== Plasmodium falciparum PF3D7_1144500 SUMO-activating enzyme subunit 1 [Q8IHS2] ==

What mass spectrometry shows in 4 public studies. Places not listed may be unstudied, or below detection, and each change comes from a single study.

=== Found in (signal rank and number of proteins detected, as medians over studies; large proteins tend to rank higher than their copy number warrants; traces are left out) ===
- asexual blood stage (Plasmodium falciparum with Homo sapiens)  rank 790 of 5900 (1 study)
- cultured cells  rank 920 of 3800 (2 studies, 620 to 1200)
- stage V gametocytes  rank 750 of 2300 (1 study)
- gametocytes  rank 1800 of 4300 (1 study)

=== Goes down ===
- DPL deletion vs wild type, day 12, in Plasmodium falciparum IGP2 gametocytes in cultured human red blood cells: 1.9× (n=4)